== PA1127 Probable oxidoreductase in Pseudomonas aeruginosa [Q9I4K8] ==

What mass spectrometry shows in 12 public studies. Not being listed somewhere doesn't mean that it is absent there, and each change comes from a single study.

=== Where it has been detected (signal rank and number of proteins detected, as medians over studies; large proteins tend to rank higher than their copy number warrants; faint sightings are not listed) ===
- intracellular in epithelial cells (Pseudomonas aeruginosa with Homo sapiens) [rank 680 of 4200 (1 study)]
- cultured cells [rank 730 of 2800 (9 studies, middle half 500 to 830)]
- cultured cells (Pseudomonas aeruginosa with Pseudomonas phage WCHPA-P1) [rank 1100 of 3400 (1 study)]
- cultured cells (Pseudomonas aeruginosa with Pseudomonas phage phiKZ) [rank 1200 of 3000 (2 studies, 960 to 1400)]

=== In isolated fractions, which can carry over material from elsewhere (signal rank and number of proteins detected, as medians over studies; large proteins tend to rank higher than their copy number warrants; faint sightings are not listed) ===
- cultured cells, soluble fraction [rank 450 of 2200 (1 study)]

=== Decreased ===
- carbenicillin (4 h) vs untreated 4 h control — Pseudomonas aeruginosa clinical isolate LESB58 grown in cation-adjusted Mueller-Hinton broth — 1.6x (n=4)